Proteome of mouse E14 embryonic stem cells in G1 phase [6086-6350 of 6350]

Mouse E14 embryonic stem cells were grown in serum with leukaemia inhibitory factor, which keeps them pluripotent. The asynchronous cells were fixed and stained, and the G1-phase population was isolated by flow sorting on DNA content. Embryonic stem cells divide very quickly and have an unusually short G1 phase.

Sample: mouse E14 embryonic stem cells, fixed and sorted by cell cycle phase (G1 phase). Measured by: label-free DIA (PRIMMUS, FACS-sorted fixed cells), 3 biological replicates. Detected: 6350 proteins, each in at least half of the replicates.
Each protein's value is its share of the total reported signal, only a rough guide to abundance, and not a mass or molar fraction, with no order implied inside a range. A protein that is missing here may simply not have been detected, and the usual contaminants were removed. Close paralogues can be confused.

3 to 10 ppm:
Adam9 (Disintegrin and metalloproteinase domain-containing protein 9); Ampd3 (AMP deaminase 3); Ankrd27 (Ankyrin repeat domain-containing protein 27); Ap5b1 (AP-5 complex subunit beta-1); Arhgap23 (Rho GTPase-activating protein 23); Armcx2 (Armadillo repeat-containing X-linked protein 2); Bcorl1 (BCL-6 corepressor-like protein 1); Bex1 (Protein BEX1).
Brip1 (Fanconi anemia group J protein homolog); Brwd3 (Bromodomain and WD repeat-containing protein 3); Ccdc50 (Coiled-coil domain-containing protein 50); Ccp110 (Centriolar coiled-coil protein of 110 kDa); Cep152 (Centrosomal protein of 152 kDa); Cep72 (Centrosomal protein of 72 kDa); Cst3 (Cystatin-C); Dolpp1 (Dolichyldiphosphatase 1).
Dop1b (Protein DOP1B); Dysf (Dysferlin); Elmod2 (ELMO domain-containing protein 2); Exoc6 (Exocyst complex component 6); Fadd (FAS-associated death domain protein); Fbxo46 (F-box only protein 46); Fmo5 (Flavin-containing monooxygenase 5); Htra1 (Serine protease HTRA1).
Hus1 (Checkpoint protein HUS1); Ift74 (Intraflagellar transport protein 74 homolog); Irak3 (Interleukin-1 receptor-associated kinase 3); Itfg2 (KICSTOR complex protein ITFG2); Itprid2 (Protein ITPRID2); Lrp6 (Low-density lipoprotein receptor-related protein 6); Lyplal1 (Lysophospholipase-like protein 1); Mageb4 (Melanoma-associated antigen B4).
Magi1 (Membrane-associated guanylate kinase, WW and PDZ domain-containing protein 1); Map4k3 (Mitogen-activated protein kinase kinase kinase kinase 3); Mb21d2 (Nucleotidyltransferase MB21D2); Mettl4 (N(6)-adenine-specific methyltransferase METTL4); Mpzl2 (Myelin protein zero-like protein 2); Mthfr (Methylenetetrahydrofolate reductase (NADPH)); Mynn (Myoneurin); Nckap5l (Nck-associated protein 5-like).
Neo1 (Neogenin); Nodal (Nodal); Nr2f2 (COUP transcription factor 2); Nudt17 (m7GpppN-mRNA hydrolase NUDT17); Ogg1 (N-glycosylase/DNA lyase); P33monox (Putative monooxygenase p33MONOX); Pgm2l1 (Glucose 1,6-bisphosphate synthase); Phf11 (PHD finger protein 11).
Phospho1 (Phosphoethanolamine/phosphocholine phosphatase); Phyhipl (Phytanoyl-CoA hydroxylase-interacting protein-like); Prelid1 (PRELI domain-containing protein 1, mitochondrial); Ptms (Parathymosin); Ptov1 (Prostate tumor-overexpressed gene 1 protein homolog); Ptprg (Receptor-type tyrosine-protein phosphatase gamma); Pwwp2a (PWWP domain-containing protein 2A); Ralgps2 (Ras-specific guanine nucleotide-releasing factor RalGPS2).
Rasa3 (Ras GTPase-activating protein 3); Rfwd3 (E3 ubiquitin-protein ligase RFWD3); Rimklb (Beta-citrylglutamate synthase B); Ripk3 (Receptor-interacting serine/threonine-protein kinase 3); Rmc1 (Regulator of MON1-CCZ1 complex); Rmdn1 (Regulator of microtubule dynamics protein 1); Rps6ka6 (Ribosomal protein S6 kinase alpha-6); Rsrp1 (Arginine/serine-rich protein 1).
Septin3 (Neuronal-specific septin-3); Sh3bgrl (Adapter Sh3bgrl); Sik1 (Serine/threonine-protein kinase SIK1); Simc1 (SUMO-interacting motif-containing protein 1); Sirt2 (NAD-dependent protein deacetylase sirtuin-2); Slc17a5 (Sialin); Slc35f6 (Solute carrier family 35 member F6); Slc39a14 (Metal cation symporter ZIP14).
Snapc3 (snRNA-activating protein complex subunit 3); Stra8 (Stimulated by retinoic acid gene 8 protein); Tbc1d2 (TBC1 domain family member 2A); Tbc1d24 (TBC1 domain family member 24); Tcf12 (Transcription factor 12); Tmem65 (Transmembrane protein 65); Tnks (Poly [ADP-ribose] polymerase tankyrase-1); Tnn (Tenascin-N).
Tpcn1 (Two pore calcium channel protein 1); Tpst1 (Protein-tyrosine sulfotransferase 1); Tsc1 (Hamartin); Usp30 (Ubiquitin carboxyl-terminal hydrolase 30); Wdr53 (WD repeat-containing protein 53); Wdr81 (WD repeat-containing protein 81); Xrcc3 (DNA repair protein XRCC3); Zfyve27 (Protrudin).
Znf740 (Zinc finger protein 740).

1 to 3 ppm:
Aasdh (Beta-alanine-activating enzyme); Acsl6 (Long-chain-fatty-acid--CoA ligase 6); Actn3 (Alpha-actinin-3); Adgrl2 (Adhesion G protein-coupled receptor L2); Adss1 (Adenylosuccinate synthetase isozyme 1); Alkbh3 (Alpha-ketoglutarate-dependent dioxygenase alkB homolog 3); Ankrd9 (Ankyrin repeat domain-containing protein 9); Apbb2 (Amyloid beta precursor protein binding family B member 2); Arhgap28 (Rho GTPase-activating protein 28); Arhgap39 (Rho GTPase-activating protein 39); Armc7 (Armadillo repeat-containing protein 7); Atat1 (Alpha-tubulin N-acetyltransferase 1); Atp5mc1 (ATP synthase F(0) complex subunit C1, mitochondrial); Bdp1 (Transcription factor TFIIIB component B'' homolog); Bloc1s6 (Biogenesis of lysosome-related organelles complex 1 subunit 6); Bnip2 (BCL2/adenovirus E1B 19 kDa protein-interacting protein 2); Btbd9 (BTB/POZ domain-containing protein 9); Cacnb3 (Voltage-dependent L-type calcium channel subunit beta-3).
Camkk2 (Calcium/calmodulin-dependent protein kinase kinase 2); Casp2 (Caspase-2); Castor1 (Cytosolic arginine sensor for mTORC1 subunit 1); Ccdc14 (Coiled-coil domain-containing protein 14); Cdh3 (Cadherin-3); Cdk18 (Cyclin-dependent kinase 18); Cep164 (Centrosomal protein of 164 kDa); Cep57l1 (Centrosomal protein CEP57L1); Cep83 (Centrosomal protein of 83 kDa); Chd6 (Chromodomain-helicase-DNA-binding protein 6); Cinp (Cyclin-dependent kinase 2-interacting protein); Clcn6 (H(+)/Cl(-) exchange transporter 6); Clec16a (Protein CLEC16A); Cpne8 (Copine-8); Creg1 (Protein CREG1); Ctu1 (Cytoplasmic tRNA 2-thiolation protein 1); Dcaf17 (DDB1- and CUL4-associated factor 17); Depdc5 (GATOR1 complex protein DEPDC5).
Dhdh (Trans-1,2-dihydrobenzene-1,2-diol dehydrogenase); Dhrsx (Polyprenol dehydrogenase); Dhx57 (Putative ATP-dependent RNA helicase DHX57); Dip2a (Disco-interacting protein 2 homolog A); Dipk1b (Divergent protein kinase domain 1B); Dmac2 (Distal membrane-arm assembly complex protein 2); Dmac2l (ATP synthase subunit s, mitochondrial); Dnajc25 (DnaJ homolog subfamily C member 25); Dnmbp (Dynamin-binding protein); Dock9 (Dedicator of cytokinesis protein 9); Dusp14 (Dual specificity protein phosphatase 14); Dync2li1 (Cytoplasmic dynein 2 light intermediate chain 1); Eef2k (Eukaryotic elongation factor 2 kinase); Eif2ak4 (eIF-2-alpha kinase GCN2); Erbb2 (Receptor tyrosine-protein kinase erbB-2); Ercc5 (DNA excision repair protein ERCC-5); Etv3 (ETS translocation variant 3); Fam3a (Protein FAM3A).
Fam89b (Leucine repeat adapter protein 25); Fancl (E3 ubiquitin-protein ligase FANCL); Fbln1 (Fibulin-1); Fbxo45 (F-box/SPRY domain-containing protein 1); Foxn3 (Forkhead box protein N3); Foxo1 (Forkhead box protein O1); Fut11 (GDP-fucose protein O-fucosyltransferase 4); Fv4 (Retrovirus-related Env polyprotein from Fv-4 locus); Gabpb1 (GA-binding protein subunit beta-1); Gan (Gigaxonin); Gdap2 (Ganglioside-induced differentiation-associated protein 2); Gid4 (Glucose-induced degradation protein 4 homolog); Glt8d1 (Glycosyltransferase 8 domain-containing protein 1); Gpam (Glycerol-3-phosphate acyltransferase 1, mitochondrial); Gpank1 (G patch domain and ankyrin repeat-containing protein 1); Gpr180 (Integral membrane protein GPR180); Gprasp3 (G protein-coupled receptor associated sorting protein 3); Gstcd (Glutathione S-transferase C-terminal domain-containing protein).
Gtf3c6 (General transcription factor 3C polypeptide 6); Gxylt1 (Glucoside xylosyltransferase 1); Hace1 (E3 ubiquitin-protein ligase HACE1); Helq (Helicase POLQ-like); Hormad1 (HORMA domain-containing protein 1); Hps5 (BLOC-2 complex member HPS5); Ift140 (Intraflagellar transport protein 140 homolog); Ift27 (Intraflagellar transport protein 27 homolog); Ift80 (Intraflagellar transport protein 80 homolog); Itfg1 (T-cell immunomodulatory protein); Itpkc (Inositol-trisphosphate 3-kinase C); Katnbl1 (KATNB1-like protein 1); Klhl20 (Kelch-like protein 20); Lama2 (Laminin subunit alpha-2); Lcor (Ligand-dependent corepressor); Lrrc34 (Leucine-rich repeat-containing protein 34); Lztr1 (Leucine-zipper-like transcriptional regulator 1); Maf1 (Repressor of RNA polymerase III transcription MAF1 homolog).
Manbal (Protein MANBAL); Map7d2 (MAP7 domain-containing protein 2); Mast2 (Microtubule-associated serine/threonine-protein kinase 2); Mdm4 (Protein Mdm4); Meak7 (MTOR-associated protein MEAK7); Mettl15 (12S rRNA N(4)-cytidine methyltransferase METTL15); Mical3 ([F-actin]-monooxygenase MICAL3); MNCb-2990 (Uncharacterized protein C14orf119 homolog); Mtmr4 (Phosphatidylinositol-3,5-bisphosphate 3-phosphatase MTMR4); Nabp2 (SOSS complex subunit B1); Nfatc3 (Nuclear factor of activated T-cells, cytoplasmic 3); Nlrp4f (NACHT, LRR and PYD domains-containing protein 4F); Nr2f6 (Nuclear receptor subfamily 2 group F member 6); Nudt12 (NAD-capped RNA hydrolase NUDT12); Nudt19 (Acyl-coenzyme A diphosphatase NUDT19); P4ha2 (Prolyl 4-hydroxylase subunit alpha-2); Pacs2 (Phosphofurin acidic cluster sorting protein 2); Pank1 (Pantothenate kinase 1).
Pcnx3 (Pecanex-like protein 3); Pdp1 ([Pyruvate dehydrogenase [acetyl-transferring]]-phosphatase 1, mitochondrial); Pfkfb4 (6-phosphofructo-2-kinase/fructose-2,6-bisphosphatase 4); Phlda3 (Pleckstrin homology-like domain family A member 3); Pick1 (PRKCA-binding protein); Pik3cb (Phosphatidylinositol 4,5-bisphosphate 3-kinase catalytic subunit beta isoform); Plekha8 (Pleckstrin homology domain-containing family A member 8); Plxdc1 (Plexin domain-containing protein 1); Pnpla8 (Calcium-independent phospholipase A2-gamma); Polg2 (DNA polymerase subunit gamma-2); Pxdn (Peroxidasin homolog); Q99KU6 (Bombesin receptor-activated protein C6orf89 homolog); Q9CQ90 (Uncharacterized protein C9orf85 homolog); Rab40c (Ras-related protein Rab-40C); Radil (Ras-associating and dilute domain-containing protein); Ralgapa2 (Ral GTPase-activating protein subunit alpha-2); Rap2a (Ras-related protein Rap-2a); Rbm44 (RNA-binding protein 44).
Reep5 (Receptor expression-enhancing protein 5); Rmi2 (RecQ-mediated genome instability protein 2); Rnf168 (E3 ubiquitin-protein ligase RNF168); Sash1 (SAM and SH3 domain-containing protein 1); Scamp1 (Secretory carrier-associated membrane protein 1); Selenbp1/Selenbp2 (Methanethiol oxidase); Serinc1 (Serine incorporator 1); Sgk3 (Serine/threonine-protein kinase Sgk3); Slc20a2 (Sodium-dependent phosphate transporter 2); Slc25a28 (Mitoferrin-2); Slc25a35 (Solute carrier family 25 member 35); Slc35a1 (CMP-sialic acid transporter); Slx4 (Structure-specific endonuclease subunit SLX4); Smim7 (Small integral membrane protein 7); Smurf2 (E3 ubiquitin-protein ligase SMURF2); Spire2 (Protein spire homolog 2); Stxbp5 (Syntaxin-binding protein 5); Szt2 (KICSTOR complex protein SZT2).
Tceal9 (Transcription elongation factor A protein-like 9); Tex11 (Testis-expressed protein 11); Tex9 (Testis-expressed protein 9); Thumpd2 (U6 snRNA (guanine-N(2))-methyltransferase THUMPD2); Tm9sf1 (Transmembrane 9 superfamily member 1); Tmc6 (Transmembrane channel-like protein 6); Tmem245 (Transmembrane protein 245); Tnfrsf10b (Tumor necrosis factor receptor superfamily member 10B); Tom1l2 (TOM1-like protein 2); Trim16 (Tripartite motif-containing protein 16); Trim21 (E3 ubiquitin-protein ligase TRIM21); Trim56 (E3 ubiquitin-protein ligase TRIM56); Ttc38 (Tetratricopeptide repeat protein 38); Tubgcp5 (Gamma-tubulin complex component 5); Tysnd1 (Peroxisomal leader peptide-processing protease); Uhrf2 (E3 ubiquitin-protein ligase UHRF2); Unc119 (Protein unc-119 homolog A); Uspl1 (SUMO-specific isopeptidase USPL1).
Vangl1 (Vang-like protein 1); Vps8 (Vacuolar protein sorting-associated protein 8 homolog); Wdr19 (WD repeat-containing protein 19); Wdr90 (WD repeat-containing protein 90); Wrn (Bifunctional 3'-5' exonuclease/ATP-dependent helicase WRN); Zbtb17 (Zinc finger and BTB domain-containing protein 17); Zc3h10 (Zinc finger CCCH domain-containing protein 10); Znf639 (Zinc finger protein 639); Znf652 (Zinc finger protein 652); Znf668 (Zinc finger protein 668); Znrf2 (E3 ubiquitin-protein ligase ZNRF2).

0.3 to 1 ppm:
Klhdc10 (Kelch domain-containing protein 10); Rtn1 (Reticulon-1); Tmem39a (Transmembrane protein 39A).